## PF3D7_0516000 (RAP protein, putative) in Plasmodium falciparum [Q8I3U8]

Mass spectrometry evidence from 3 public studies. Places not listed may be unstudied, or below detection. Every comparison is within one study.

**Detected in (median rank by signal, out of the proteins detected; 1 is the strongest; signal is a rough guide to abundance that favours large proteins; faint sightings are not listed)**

gametocytes — no. 1000 of 4300 (1 study)
cultured cells — no. 2300 of 3800 (2 studies, 2000 to 2500)
asexual blood stage (Plasmodium falciparum with Homo sapiens) — no. 3200 of 5900 (1 study)